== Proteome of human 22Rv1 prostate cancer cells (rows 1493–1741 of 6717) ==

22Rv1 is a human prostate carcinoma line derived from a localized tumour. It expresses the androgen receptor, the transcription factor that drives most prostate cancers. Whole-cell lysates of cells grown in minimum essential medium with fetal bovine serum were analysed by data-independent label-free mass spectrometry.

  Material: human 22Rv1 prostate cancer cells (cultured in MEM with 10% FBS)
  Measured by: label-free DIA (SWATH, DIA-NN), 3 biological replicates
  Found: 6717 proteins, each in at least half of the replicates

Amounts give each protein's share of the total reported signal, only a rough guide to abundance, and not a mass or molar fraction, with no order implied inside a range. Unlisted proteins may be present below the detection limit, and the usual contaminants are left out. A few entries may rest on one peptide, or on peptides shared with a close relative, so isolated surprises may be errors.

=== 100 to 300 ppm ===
  AACS
  ABI1
  ACADSB
  ACBD5
  AGPAT5
  AHCYL1
  ALG5
  ANKFY1
  AP1S1
  ARL2
  ARL8A
  ARPC5L
  ASAH1
  ATP13A1
  ATP6V1E1
  ATXN10
  BAX
  CABP7
  CCAR1
  CDC42
  CDK11B
  CDK9
  CDV3
  CEPT1
  CERS6
  CHERP
  CHRAC1
  CLPB
  CLTB
  CNOT1
  COASY
  CRK
  CUL5
  CYBC1
  DCK
  DDAH2
  DDX23
  DDX46
  DKC1
  ECI2
  EIF2B4
  EIF2B5
  ELAC2
  ELP3
  EML4
  ENO3
  ENOPH1
  ERG28
  ESYT2
  EXOSC3
  FAH
  G6PD
  GALE
  GBE1
  GEMIN5
  GIGYF2
  GNAI3
  GNL3
  GSTZ1
  HACD2
  HIBCH
  HMGCS1
  HNRNPH3
  HPGD
  HTRA2
  IGF2BP3
  INTS3
  ISOC1
  LAMTOR4
  MACROH2A1
  MESD
  MICOS13
  MPST
  MRPL13
  MRPL15
  MRPL16
  MRPL22
  MRPL44
  MRPL9
  MRPS18A
  MRPS18B
  MRPS26
  MTAP
  MVD
  NAA15
  NAGK
  NAT10
  NCAPD2
  NCBP2
  NDUFA10
  NECAP2
  NEK7
  NFKB2
  NMT1
  NNT
  NOC2L
  NOMO1
  NOP58
  NT5C
  NUP133
  NUP155
  OGA
  OSBPL8
  OXCT1
  PDXP
  PEPD
  PGM1
  PGM3
  PHPT1
  PITPNA
  PLBD2
  PODXL
  POLR1C
  POLR2E
  PREP
  PRPS1
  PSMD5
  PSMG2
  PTGES2
  PURA
  RAB5A
  RAB5C
  RANBP3
  RBM17
  RDH13
  RDX
  RFC3
  RHEB
  RHOT2
  ROCK1
  RPRD1A
  RRP12
  SAP18
  SCO1
  SGTA
  SIRT5
  SLC25A12
  SLC27A3
  SMAD2
  SMARCC2
  SNRNP40
  SPRYD4
  STRN3
  STXBP3
  SUN2
  SUOX
  TBC1D15
  TBCD
  THUMPD1
  TM9SF2
  TM9SF4
  TMEM70
  TMSB10
  TOR1AIP1
  TRAPPC4
  TSTD1
  TXNRD2
  UBA6
  UBR4
  UROD
  USF2
  USP7
  VAPB
  VPS51
  YBX3

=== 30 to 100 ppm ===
  ACADS
  ACO1
  ADSL
  AGO2
  AK3
  AP2A1
  ATP6V0A1
  ATP6V1G1
  BCCIP
  BOLA3
  BRIX1
  CD47
  CDC73
  CDH1
  CERS2
  CHCHD3
  CHID1
  CHMP4B
  CNP
  CORO1C
  COX7A2
  CSTF2
  CTNNBL1
  CYRIB
  DBR1
  DCP1A
  DCTPP1
  DDX19A
  DDX42
  DHFR
  EDC4
  ERAL1
  FAM161A
  FIP1L1
  GALK2
  GGA1
  GHDC
  IAH1
  IFT27
  IPO4
  IPO8
  KLC2
  KRT7
  M6PR
  MARS2
  MBOAT7
  MRPL28
  MRPL47
  MTA2
  MTMR11
  MYO1C
  NCBP1
  NDRG3
  NDUFA5
  NDUFV1
  NHLRC2
  NUCB1
  NUP205
  PBDC1
  POLR2L
  QTRT1
  RAB35
  RABGGTA
  RBM12
  RPLP1
  SMARCA5
  SMC2
  SMCHD1
  SNX6
  SRA1
  SRP72
  SRRM2
  STRIP1
  SUMF2
  SUPT16H
  TES
  TEX10
  TM7SF2
  TMEM256
  UBXN7
  UCK2
  UNG
  VPS11
  WBP2